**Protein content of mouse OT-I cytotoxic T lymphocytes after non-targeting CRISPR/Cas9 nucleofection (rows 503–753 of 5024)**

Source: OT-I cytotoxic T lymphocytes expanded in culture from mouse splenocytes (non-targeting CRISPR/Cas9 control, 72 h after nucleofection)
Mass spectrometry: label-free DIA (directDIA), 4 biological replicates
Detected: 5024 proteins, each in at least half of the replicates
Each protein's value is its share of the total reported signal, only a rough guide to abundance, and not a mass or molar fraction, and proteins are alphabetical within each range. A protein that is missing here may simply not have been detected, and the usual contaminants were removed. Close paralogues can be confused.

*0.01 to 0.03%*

| Symbol | Accession | Protein |
| --- | --- | --- |
| Aacs | Q9D2R0 | Acetoacetyl-CoA synthetase |
| Abce1 | P61222 | ATP-binding cassette sub-family E member 1 |
| Abcf1 | Q6P542 | ATP-binding cassette sub-family F member 1 |
| Abcf2 | Q99LE6 | ATP-binding cassette sub-family F member 2 |
| Acaca | Q5SWU9 | Acetyl-CoA carboxylase 1 |
| Acadl | P51174 | Long-chain specific acyl-CoA dehydrogenase, mitochondrial |
| Acat1 | Q8QZT1 | Acetyl-CoA acetyltransferase, mitochondrial |
| Acsl4 | Q9QUJ7 | Long-chain-fatty-acid--CoA ligase 4 |
| Adh5 | P28474 | Alcohol dehydrogenase class-3 |
| Adsl | P54822 | Adenylosuccinate lyase |
| Adss2 | P46664 | Adenylosuccinate synthetase isozyme 2 |
| Ahsa1 | Q8BK64 | Activator of 90 kDa heat shock protein ATPase homolog 1 |
| Aimp1 | P31230 | Aminoacyl tRNA synthase complex-interacting multifunctional protein 1 |
| Aldh9a1 | Q9JLJ2 | 4-trimethylaminobutyraldehyde dehydrogenase |
| Alyref | O08583 | THO complex subunit 4 |
| Anxa5 | P48036 | Annexin A5 |
| Apex1 | P28352 | DNA repair nuclease/redox regulator APEX1 |
| Api5 | O35841 | Apoptosis inhibitor 5 |
| Aprt | P08030 | Adenine phosphoribosyltransferase |
| Arcn1 | Q5XJY5 | Coatomer subunit delta |
| Arpc3 | Q9JM76 | Actin-related protein 2/3 complex subunit 3 |
| Arpc5 | Q9CPW4 | Actin-related protein 2/3 complex subunit 5 |
| Asns | Q61024 | Asparagine synthetase [glutamine-hydrolyzing] |
| Ass1 | P16460 | Argininosuccinate synthase |
| Atp5f1c | Q91VR2 | ATP synthase F(1) complex subunit gamma, mitochondrial |
| Atp5pd | Q9DCX2 | ATP synthase peripheral stalk subunit d, mitochondrial |
| Atp6v1a | P50516 | V-type proton ATPase catalytic subunit A |
| Atxn2l | Q7TQH0 | Ataxin-2-like protein |
| B2m | P01887 | Beta-2-microglobulin |
| Baz1b | Q9Z277 | Tyrosine-protein kinase BAZ1B |
| Blmh | Q8R016 | Bleomycin hydrolase |
| Bsg | P18572 | Basigin |
| Bub3 | Q9WVA3 | Mitotic checkpoint protein BUB3 |
| Bzw1 | Q9CQC6 | eIF5-mimic protein 2 |
| C1qbp | O35658 | Complement component 1 Q subcomponent-binding protein, mitochondrial |
| Cacybp | Q9CXW3 | Calcyclin-binding protein |
| Capg | P24452 | Macrophage-capping protein |
| Capn2 | O08529 | Calpain-2 catalytic subunit |
| Capza2 | P47754 | F-actin-capping protein subunit alpha-2 |
| Casp8 | O89110 | Caspase-8 |
| Ccdc88b | Q4QRL3 | Coiled-coil domain-containing protein 88B |
| Cdc37 | Q61081 | Hsp90 co-chaperone Cdc37 |
| Cdk6 | Q64261 | Cyclin-dependent kinase 6 |
| Ckap5 | A2AGT5 | Cytoskeleton-associated protein 5 |
| Clic4 | Q9QYB1 | Chloride intracellular channel protein 4 |
| Cnot1 | Q6ZQ08 | CCR4-NOT transcription complex subunit 1 |
| Copg1 | Q9QZE5 | Coatomer subunit gamma-1 |
| Cox4i1 | P19783 | Cytochrome c oxidase subunit 4 isoform 1, mitochondrial |
| Csde1 | Q91W50 | Cold shock domain-containing protein E1 |
| Csk | P41241 | Tyrosine-protein kinase CSK |
| Ctsa | P16675 | Lysosomal protective protein |
| Ctsd | P18242 | Cathepsin D |
| Cycs | P62897 | Cytochrome c, somatic |
| Cyp51a1 | Q8K0C4 | Lanosterol 14-alpha demethylase |
| Cyrib | Q921M7 | CYFIP-related Rac1 interactor B |
| Dbnl | Q62418 | Drebrin-like protein |
| Dcps | Q9DAR7 | m7GpppX diphosphatase |
| Ddx18 | Q8K363 | ATP-dependent RNA helicase DDX18 |
| Ddx19a | Q61655 | ATP-dependent RNA helicase DDX19A |
| Ddx39b | Q9Z1N5 | Spliceosome RNA helicase Ddx39b |
| Ddx42 | Q810A7 | ATP-dependent RNA helicase DDX42 |
| Ddx46 | Q569Z5 | Probable ATP-dependent RNA helicase DDX46 |
| Dek | Q7TNV0 | Protein DEK |
| Diaph1 | O08808 | Protein diaphanous homolog 1 |
| Dkc1 | Q9ESX5 | H/ACA ribonucleoprotein complex subunit DKC1 |
| Dld | O08749 | Dihydrolipoyl dehydrogenase, mitochondrial |
| Dnaja2 | Q9QYJ0 | DnaJ homolog subfamily A member 2 |
| Dock10 | Q8BZN6 | Dedicator of cytokinesis protein 10 |
| Dock8 | Q8C147 | Dedicator of cytokinesis protein 8 |
| Dpp3 | Q99KK7 | Dipeptidyl peptidase 3 |
| Ecpas | Q6PDI5 | Proteasome adapter and scaffold protein ECM29 |
| Efhd2 | Q9D8Y0 | EF-hand domain-containing protein D2 |
| Eif1 | P48024 | Eukaryotic translation initiation factor 1 |
| Eif2s3x | Q9Z0N1 | Eukaryotic translation initiation factor 2 subunit 3, X-linked |
| Eif3f | Q9DCH4 | Eukaryotic translation initiation factor 3 subunit F |
| Eif3g | Q9Z1D1 | Eukaryotic translation initiation factor 3 subunit G |
| Eif3h | Q91WK2 | Eukaryotic translation initiation factor 3 subunit H |
| Eif3m | Q99JX4 | Eukaryotic translation initiation factor 3 subunit M |
| Eif4g2 | Q62448 | Eukaryotic translation initiation factor 4 gamma 2 |
| Eif4h | Q9WUK2 | Eukaryotic translation initiation factor 4H |
| Eif6 | O55135 | Eukaryotic translation initiation factor 6 |
| Elmo1 | Q8BPU7 | Engulfment and cell motility protein 1 |
| Elob | P62869 | Elongin-B |
| Erap1 | Q9EQH2 | Endoplasmic reticulum aminopeptidase 1 |
| Erh | P84089 | Enhancer of rudimentary homolog |
| Erp29 | P57759 | Endoplasmic reticulum resident protein 29 |
| Esd | Q9R0P3 | S-formylglutathione hydrolase |
| Etfa | Q99LC5 | Electron transfer flavoprotein subunit alpha, mitochondrial |
| Etfb | Q9DCW4 | Electron transfer flavoprotein subunit beta |
| Fabp5 | Q05816 | Fatty acid-binding protein 5 |
| Farsb | Q9WUA2 | Phenylalanine--tRNA ligase beta subunit |
| Fau | P62862 | Ubiquitin-like FUBI-ribosomal protein eS30 fusion protein |
| Fdps | Q920E5 | Farnesyl pyrophosphate synthase |
| Fkbp1a | P26883 | Peptidyl-prolyl cis-trans isomerase FKBP1A |
| Fkbp3 | Q62446 | Peptidyl-prolyl cis-trans isomerase FKBP3 |
| Fkbp5 | Q64378 | Peptidyl-prolyl cis-trans isomerase FKBP5 |
| Fxr1 | Q61584 | RNA-binding protein FXR1 |
| G6pdx | Q00612 | Glucose-6-phosphate 1-dehydrogenase X |
| Galk1 | Q9R0N0 | Galactokinase |
| Gemin5 | Q8BX17 | Gem-associated protein 5 |
| Glrx3 | Q9CQM9 | Glutaredoxin-3 |
| Gm2a | Q60648 | Ganglioside GM2 activator |
| Gnb2 | P62880 | Guanine nucleotide-binding protein G(I)/G(S)/G(T) subunit beta-2 |
| Got1 | P05201 | Aspartate aminotransferase, cytoplasmic |
| Grap2 | O89100 | GRB2-related adaptor protein 2 |
| Gsto1 | O09131 | Glutathione S-transferase omega-1 |
| Hadha | Q8BMS1 | Trifunctional enzyme subunit alpha, mitochondrial |
| Hars1 | Q61035 | Histidine--tRNA ligase, cytoplasmic |
| Hdac1 | O09106 | Histone deacetylase 1 |
| Heatr1 | G3X9B1 | HEAT repeat-containing 1 |
| Hnrnpa0 | Q9CX86 | Heterogeneous nuclear ribonucleoprotein A0 |
| Hp1bp3 | Q3TEA8 | Heterochromatin protein 1-binding protein 3 |
| Ide | Q9JHR7 | Insulin-degrading enzyme |
| Idh3a | Q9D6R2 | Isocitrate dehydrogenase [NAD] subunit alpha, mitochondrial |
| Ifitm2 | Q99J93 | Interferon-induced transmembrane protein 2 |
| Immt | Q8CAQ8 | MICOS complex subunit Mic60 |
| Inpp5d | Q9ES52 | Phosphatidylinositol 3,4,5-trisphosphate 5-phosphatase 1 |
| Ipo7 | Q9EPL8 | Importin-7 |
| Iqgap2 | Q3UQ44 | Ras GTPase-activating-like protein IQGAP2 |
| Irf2bp1 | Q8R3Y8 | Interferon regulatory factor 2-binding protein 1 |
| Isyna1 | Q9JHU9 | Inositol-3-phosphate synthase 1 |
| Khdrbs1 | Q60749 | KH domain-containing, RNA-binding, signal transduction-associated protein 1 |
| Lap3 | Q9CPY7 | Cytosol aminopeptidase |
| Lasp1 | Q61792 | LIM and SH3 domain protein 1 |
| Lck | P06240 | Proto-oncogene tyrosine-protein kinase LCK |
| Lcp2 | Q60787 | Lymphocyte cytosolic protein 2 |
| Lgals3 | P16110 | Galectin-3 |
| Lman2 | Q9DBH5 | Vesicular integral-membrane protein VIP36 |
| Lmnb2 | P21619 | Lamin-B2 |
| Lta4h | P24527 | Leukotriene A-4 hydrolase |
| Map4 | P27546 | Microtubule-associated protein 4 |
| Mapk1 | P63085 | Mitogen-activated protein kinase 1 |
| Mapre1 | Q61166 | Microtubule-associated protein RP/EB family member 1 |
| Mat2a | Q3THS6 | S-adenosylmethionine synthase isoform type-2 |
| Me2 | Q99KE1 | NAD-dependent malic enzyme, mitochondrial |
| Mocs3 | A2BDX3 | Adenylyltransferase and sulfurtransferase MOCS3 |
| Mta2 | Q9R190 | Metastasis-associated protein MTA2 |
| Mtap | Q9CQ65 | S-methyl-5'-thioadenosine phosphorylase |
| Mtrex | Q9CZU3 | Exosome RNA helicase MTR4 |
| Naa15 | Q80UM3 | N-alpha-acetyltransferase 15, NatA auxiliary subunit |
| Nampt | Q99KQ4 | Nicotinamide phosphoribosyltransferase |
| Nap1l4 | Q78ZA7 | Nucleosome assembly protein 1-like 4 |
| Nasp | Q99MD9 | Nuclear autoantigenic sperm protein |
| Nat10 | Q8K224 | RNA cytidine acetyltransferase |
| Ndufs1 | Q91VD9 | NADH-ubiquinone oxidoreductase 75 kDa subunit, mitochondrial |
| Nfkb1 | P25799 | Nuclear factor NF-kappa-B p105 subunit |
| Nolc1 | E9Q5C9 | Nucleolar and coiled-body phosphoprotein 1 |
| Nop2 | Q922K7 | 28S rRNA (cytosine-C(5))-methyltransferase |
| Nsfl1c | Q9CZ44 | NSFL1 cofactor p47 |
| Nup155 | Q99P88 | Nuclear pore complex protein Nup155 |
| Nup205 | B9EJ54 | Nucleoporin 205 |
| Nup93 | Q8BJ71 | Nuclear pore complex protein Nup93 |
| Nup98 | Q6PFD9 | Nuclear pore complex protein Nup98-Nup96 |
| Oat | P29758 | Ornithine aminotransferase, mitochondrial |
| Ogdh | Q60597 | 2-oxoglutarate dehydrogenase complex component E1 |
| Ola1 | Q9CZ30 | Obg-like ATPase 1 |
| Ostf1 | Q62422 | Osteoclast-stimulating factor 1 |
| Pabpn1 | Q8CCS6 | Polyadenylate-binding protein 2 |
| Pafah1b1 | P63005 | Platelet-activating factor acetylhydrolase IB subunit beta |
| Parp1 | P11103 | Poly [ADP-ribose] polymerase 1 |
| Pc | Q05920 | Pyruvate carboxylase, mitochondrial |
| Pdcd11 | Q6NS46 | Protein RRP5 homolog |
| Pds5a | Q6A026 | Sister chromatid cohesion protein PDS5 homolog A |
| Pds5b | Q4VA53 | Sister chromatid cohesion protein PDS5 homolog B |
| Pgls | Q9CQ60 | 6-phosphogluconolactonase |
| Pgm1 | Q9D0F9 | Phosphoglucomutase-1 |
| Pold1 | P52431 | DNA polymerase delta catalytic subunit |
| Ppp2cb | P62715 | Serine/threonine-protein phosphatase 2A catalytic subunit beta isoform |
| Prdx3 | P20108 | Thioredoxin-dependent peroxide reductase, mitochondrial |
| Prdx5 | P99029 | Peroxiredoxin-5, mitochondrial |
| Prkcsh | O08795 | Glucosidase 2 subunit beta |
| Prmt5 | Q8CIG8 | Protein arginine N-methyltransferase 5 |
| Prps1 | Q9D7G0 | Ribose-phosphate pyrophosphokinase 1 |
| Prrc2c | Q3TLH4 | Protein PRRC2C |
| Psma2 | P49722 | Proteasome subunit alpha type-2 |
| Psma5 | Q9Z2U1 | Proteasome subunit alpha type-5 |
| Psmb2 | Q9R1P3 | Proteasome subunit beta type-2 |
| Psmb3 | Q9R1P1 | Proteasome subunit beta type-3 |
| Psmb4 | P99026 | Proteasome subunit beta type-4 |
| Psmc4 | P54775 | 26S proteasome regulatory subunit 6B |
| Psmc5 | P62196 | 26S proteasome regulatory subunit 8 |
| Psmd13 | Q9WVJ2 | 26S proteasome non-ATPase regulatory subunit 13 |
| Psmd6 | Q99JI4 | 26S proteasome non-ATPase regulatory subunit 6 |
| Psmd8 | Q9CX56 | 26S proteasome non-ATPase regulatory subunit 8 |
| Qars1 | Q8BML9 | Glutamine--tRNA ligase |
| Rab11b | P46638 | Ras-related protein Rab-11B |
| Rasal3 | Q8C2K5 | RAS protein activator like-3 |
| Raver1 | Q9CW46 | Ribonucleoprotein PTB-binding 1 |
| Rbm14 | Q8C2Q3 | RNA-binding protein 14 |
| Rbm3 | O89086 | RNA-binding protein 3 |
| Rbm39 | Q8VH51 | RNA-binding protein 39 |
| Rcc1 | Q8VE37 | Regulator of chromosome condensation |
| Rpa1 | Q8VEE4 | Replication protein A 70 kDa DNA-binding subunit |
| Rpl36 | P47964 | Large ribosomal subunit protein eL36 |
| Rpl36a | P83882 | Large ribosomal subunit protein eL42 |
| Rpl37a | P61514 | Large ribosomal subunit protein eL43 |
| Rpl38 | Q9JJI8 | Large ribosomal subunit protein eL38 |
| Rrbp1 | Q99PL5 | Ribosome-binding protein 1 |
| S100a4 | P07091 | Protein S100-A4 |
| S100a6 | P14069 | Protein S100-A6 |
| Sae1 | Q9R1T2 | SUMO-activating enzyme subunit 1 |
| Sarnp | Q9D1J3 | SAP domain-containing ribonucleoprotein |
| Sec23b | Q9D662 | Protein transport protein Sec23B |
| Septin11 | Q8C1B7 | Septin-11 |
| Sf1 | Q64213 | Splicing factor 1 |
| Sh3bp1 | P55194 | SH3 domain-binding protein 1 |
| Shmt1 | P50431 | Serine hydroxymethyltransferase, cytosolic |
| Slc25a4 | P48962 | ADP/ATP translocase 1 |
| Smarcc1 | P97496 | SWI/SNF complex subunit SMARCC1 |
| Smc1a | Q9CU62 | Structural maintenance of chromosomes protein 1A |
| Smc3 | Q9CW03 | Structural maintenance of chromosomes protein 3 |
| Snrnp70 | Q62376 | U1 small nuclear ribonucleoprotein 70 kDa |
| Snrpa | Q62189 | U1 small nuclear ribonucleoprotein A |
| Snrpa1 | P57784 | U2 small nuclear ribonucleoprotein A' |
| Snrpb/Snrpn | P27048 | Small nuclear ribonucleoprotein-associated protein B |
| Snrpd1 | P62315 | Small nuclear ribonucleoprotein Sm D1 |
| Snw1 | Q9CSN1 | SNW domain-containing protein 1 |
| Srrt | Q99MR6 | Serrate RNA effector molecule homolog |
| Srsf7 | Q8BL97 | Serine/arginine-rich splicing factor 7 |
| Ssr1 | Q9CY50 | Translocon-associated protein subunit alpha |
| St13 | Q99L47 | Hsc70-interacting protein |
| Strap | Q9Z1Z2 | Serine-threonine kinase receptor-associated protein |
| Sugt1 | Q9CX34 | Protein SGT1 homolog |
| Taf15 | Q8BQ46 | TAF15 RNA polymerase II, TATA box binding protein (TBP)-associated factor |
| Taldo1 | Q93092 | Transaldolase |
| Tap1 | P21958 | Antigen peptide transporter 1 |
| Tap2 | P36371 | Antigen peptide transporter 2 |
| Tars1 | Q9D0R2 | Threonine--tRNA ligase 1, cytoplasmic |
| Themis | Q8BGW0 | Protein THEMIS |
| Thrap3 | Q569Z6 | Thyroid hormone receptor-associated protein 3 |
| Tnpo1 | Q8BFY9 | Transportin-1 |
| Top1 | Q04750 | DNA topoisomerase 1 |
| Top2b | Q64511 | DNA topoisomerase 2-beta |
| Tpm4 | Q6IRU2 | Tropomyosin alpha-4 chain |
| Tra2b | P62996 | Transformer-2 protein homolog beta |
| Tufm | Q8BFR5 | Elongation factor Tu, mitochondrial |
| Txnl1 | Q8CDN6 | Thioredoxin-like protein 1 |
| U2af1 | Q9D883 | Splicing factor U2AF 35 kDa subunit |
| Ubap2l | Q80X50 | Ubiquitin-associated protein 2-like |
| Ube2i | P63280 | SUMO-conjugating enzyme UBC9 |
| Ube4b | Q9ES00 | Ubiquitin conjugation factor E4 B |
| Uggt1 | Q6P5E4 | UDP-glucose:glycoprotein glucosyltransferase 1 |
| Umps | P13439 | Uridine 5'-monophosphate synthase |
| Uqcrc1 | Q9CZ13 | Cytochrome b-c1 complex subunit 1, mitochondrial |
| Uqcrc2 | Q9DB77 | Cytochrome b-c1 complex subunit 2, mitochondrial |
| Urb1 | Q571H0 | Nucleolar pre-ribosomal-associated protein 1 |
| Vasp | P70460 | Vasodilator-stimulated phosphoprotein |
| Vdac3 | Q60931 | Non-selective voltage-gated ion channel VDAC3 |
| Wars1 | P32921 | Tryptophan--tRNA ligase, cytoplasmic |
| Wipf1 | Q8K1I7 | WAS/WASL-interacting protein family member 1 |
| Yars1 | Q91WQ3 | Tyrosine--tRNA ligase, cytoplasmic |